Title: Fgf1 – Fibroblast growth factor 1, Mus musculus

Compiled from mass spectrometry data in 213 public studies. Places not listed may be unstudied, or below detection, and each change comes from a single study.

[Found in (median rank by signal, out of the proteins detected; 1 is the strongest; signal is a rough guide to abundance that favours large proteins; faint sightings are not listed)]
- peripheral nerve — no. 270 of 2900 (1 study)
- spinal cord stem cell cultures — no. 450 of 7700 (1 study)
- sciatic nerve — no. 590 of 5500 (6 studies, 280 to 2100)
- midbrain — no. 580 of 5100 (1 study)
- kidney glomerulus — no. 920 of 8800 (1 study)
- spinal cord — no. 660 of 3300 (5 studies, 380 to 2000)
- nucleus pulposus — no. 750 of 4300 (1 study)
- dorsal root ganglion — no. 1100 of 7900 (3 studies, 750 to 1600)
- gonadal adipose tissue — no. 1200 of 6400 (1 study)
- cortex — no. 1300 of 6700 (1 study)
- glomeruli — no. 1600 of 9700 (1 study)
- right ventricle — no. 1300 of 4800 (4 studies, 900 to 1600)
- left ventricle — no. 1400 of 4600 (7 studies, 180 to 1700)
- lung — no. 1700 of 6300 (15 studies, middle half 820 to 1900)
- cardiomyocytes — no. 1300 of 3900 (2 studies, 1200 to 1400)
- left atrium — no. 1500 of 5300 (2 studies, 1100 to 2000)
- hypothalamus — no. 1500 of 5000 (8 studies, middle half 1200 to 1800)
- heart — no. 1400 of 4000 (26 studies, middle half 1100 to 1900)
- cerebellum — no. 1600 of 5500 (9 studies, middle half 1100 to 2200)
- right atrium — no. 1600 of 5500 (2 studies, 960 to 2300)
- visceral adipose tissue — no. 1900 of 6300 (2 studies, 1500 to 2300)
- cerebrospinal fluid — no. 1300 of 2800 (1 study)
- kidney — no. 2000 of 6000 (15 studies, middle half 1600 to 2500)
- heart left ventricle — no. 1100 of 1900 (4 studies, 1000 to 1500)
- aorta — no. 1700 of 4400 (3 studies, 1300 to 2100)
- muscle — no. 1600 of 3500 (1 study)
- epididymal white adipose tissue — no. 2200 of 6700 (2 studies, 1800 to 2500)
- spinal cord neural stem cells — no. 2000 of 5400 (1 study)
- thoracic aorta — no. 2500 of 7900 (1 study)
- retina — no. 2300 of 6900 (2 studies, 1300 to 3300)
- striatum — no. 2200 of 6100 (4 studies, 1200 to 5000)
- large intestine — no. 2500 of 7300 (1 study)
- brain — no. 2400 of 5900 (23 studies, middle half 1600 to 3400)
- olfactory bulb — no. 1900 of 3600 (3 studies, 1400 to 2200)
- ventral tegmental area — no. 1800 of 3200 (1 study)
- superior mesenteric artery — no. 1600 of 2400 (1 study)
- glomerular endothelial cells — no. 2100 of 4000 (1 study)
- nucleus accumbens — no. 2500 of 5400 (1 study)
- thalamus — no. 3200 of 8800 (1 study)
- circle of Willis — no. 2200 of 4000 (1 study)
- soleus muscle — no. 2400 of 4800 (5 studies, 1000 to 2900)
- subcutaneous adipose tissue — no. 3300 of 8700 (1 study)
- subcutaneous white adipose tissue — no. 2800 of 6100 (3 studies, 2100 to 4800)
- hippocampus — no. 2800 of 5800 (18 studies, middle half 2400 to 3100)
- dentate gyrus — no. 2600 of 4700 (1 study)
- frontal cortex — no. 2700 of 5400 (2 studies, 2700 to 2800)
- astrocytes — no. 3100 of 6800 (2 studies, 1300 to 4900)
- skeletal muscle — no. 2400 of 3800 (5 studies, 1900 to 4200)
- glomerulus — no. 2600 of 4200 (3 studies, 730 to 2700)
- spleen — no. 3600 of 7400 (6 studies, 1700 to 5300)
- liver — no. 3200 of 5700 (37 studies, middle half 2500 to 3700)
- kidney tubules — no. 3400 of 6100 (2 studies, 2900 to 3800)
- corpus callosum — no. 3200 of 5100 (2 studies, 3000 to 3400)
- brain endothelial cells — no. 3800 of 7200 (1 study)
- colon — no. 3500 of 6000 (2 studies, 1500 to 5600)
- cerebral cortex — no. 3800 of 6800 (7 studies, 1600 to 5100)
- hepatocytes — no. 3600 of 5900 (2 studies, 2300 to 4900)
- lung tumor — no. 3700 of 5500 (1 study)
- adipose tissue — no. 4100 of 6500 (1 study)
- stomach — no. 4300 of 7100 (1 study)
- brown adipose tissue — no. 4000 of 6100 (3 studies, 3800 to 4000)
- diaphragm — no. 4000 of 6100 (1 study)
- prefrontal cortex — no. 4200 of 6400 (1 study)
- forebrain — no. 4500 of 7600 (1 study)
- microglia — no. 5700 of 8300 (2 studies, 4700 to 6600)

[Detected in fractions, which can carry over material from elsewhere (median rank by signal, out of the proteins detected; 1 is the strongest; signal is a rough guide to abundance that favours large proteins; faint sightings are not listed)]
- brain microvessels, microvascular fragments — no. 1800 of 9100 (1 study)

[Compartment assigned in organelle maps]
- cytoplasm — liver

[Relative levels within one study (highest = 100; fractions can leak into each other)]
- left ventricle 100, right ventricle 86, left atrium 55, right atrium 44
- cerebellum 100, hippocampus 59, cerebral cortex 49
- heart 100, lung 50, kidney 35, brain 32, down to stomach 7
- sciatic nerve 100, dorsal root ganglion 64, dorsal spinal cord 42
- cerebellum 100, tectum 59, striatum 41, septum 37, down to hippocampus 19

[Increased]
- 4 weeks vs 1 week of age [brain of C57BL/6J mice]: 5.4x (n=9)
- type 2 diabetes (DMSO vehicle) vs healthy control [hippocampus of adult mice]: 2.5x (n=4)
- high-fat diet-induced obesity vs chow-fed control [inguinal white adipose tissue of adult male C57BL/6J mice]: 1.8x (n=5)
- 4 weeks vs 1 week of age [kidney of C57BL/6J mice]: 2.5x (n=10)
- pirfenidone vs vehicle in Nedd4-2 conditional knockout mice [lungs of adult mice with doxycycline-inducible Nedd4-2 deletion in lung epithelial cells and littermate controls]: 1.5x (n=8)
- Adh5 knockout vs wild type, both bleomycin-treated [lung of adult C57BL/6J mice]: 1.4x (n=3)
- Ndufs4 knockout vs non-targeting control [allograft tumors of mouse melanoma cells grown in C57BL/6 mice]: 1.3x (n=4)
- APP NL-G-F knock-in vs wild type, 6 months old [CD11b-positive microglia isolated from cerebrum of mice]: 2.8x (n=3)
- APP NL-G-F knock-in vs wild type, 12 months old [CD11b-positive microglia isolated from cerebrum of mice]: 11x (n=3)
- 14-week-old vs 4-week-old females [sciatic nerve of C57BL/6J mice]: 1.6x (n=3)
- 4 weeks vs 1 week of age [spleen of C57BL/6J mice]: 1.7x (n=10)

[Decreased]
- spared nerve injury vs sham, 14 days after surgery [L3-5 dorsal root ganglia of 4-week-old female mice]: 1.6x (n=5)
- 8 weeks high-fat diet vs 8 weeks regular chow [epididymal visceral white adipose tissue of mice]: 6.2x (n=5)
- 4 weeks high-fat diet then 4 weeks chow vs 8 weeks regular chow [epididymal visceral white adipose tissue of mice]: 9.6x (n=5)
- cardiac-specific Cox10 knockout vs wild type [heart of young mice]: 1.3x (n=5)
- sepsis-associated acute kidney injury vs sepsis without kidney injury, both 24 h after LPS [kidney of adult male C57BL/6 mice]: 1.9x (n=6)
- ischemia-reperfusion injury vs sham, both on control diet [kidney of male mice]: 1.8x (n=3)
- ischemia-reperfusion injury vs sham, both on methionine-deprived diet [kidney of male mice]: 1.8x (n=3)
- hepatocyte Tsc1 knockout with RagA GTP vs wild type [livers of adult female mice after 24 h fasting]: 1.9x (n=4)
- hepatocyte-specific Atg7 knockout vs control [cytoplasmic fraction of livers from 3-month-old C57BL/6 mice]: 2x
- hepatocyte Atg7 knockout with p62 S351A vs control [cytoplasmic fraction of livers from 3-month-old C57BL/6 mice]: 1.8x
- hepatocyte Atg7 knockout with p62 T352A vs control [cytoplasmic fraction of livers from 3-month-old C57BL/6 mice]: 2.3x
- Nedd4-2 conditional knockout vs control, both on vehicle food [lungs of adult mice with doxycycline-inducible Nedd4-2 deletion in lung epithelial cells and littermate controls]: 1.7x (n=8)
- LPS plus insulin vs saline control [lung of adult male C57BL/6 mice]: 1.5x (n=3)
- bleomycin (21 days) vs PBS, in wild type [lung of adult C57BL/6J mice]: 1.5x (n=3)
- chronic hypoxia added to high-fat diet and L-NAME vs high-fat diet and L-NAME alone [right ventricle of adult mice]: 1.5x (n=5)
- spared nerve injury vs sham surgery, 14 days after [sciatic nerve of 4-week-old male mice]: 2.1x (n=6)
- low-pain neuromas vs uninjured intact nerves [sciatic nerve tissue of adult mice]: 1.3x (n=6)
- high-pain neuromas vs uninjured intact nerves [sciatic nerve tissue of adult mice]: 1.3x (n=6)
- p300/CBP double knockout (day 3) vs wild type [tibialis anterior skeletal muscle of adult mice]: 1.6x (n=3)
- p300/CBP double knockout (day 5) vs wild type [tibialis anterior skeletal muscle of adult mice]: 1.5x (n=3)

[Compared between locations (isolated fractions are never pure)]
- cerebellum vs frontal cortex [Mus musculus]: 4.2x higher (n=8)
- left atrium vs left ventricle [heart tissue of mice]: 1.8x lower (n=3)
- podocytes vs endothelial cells [Mus musculus]: quantified only in endothelial (n=5)
- right atrium vs right ventricle [heart tissue of mice]: 1.9x lower (n=3)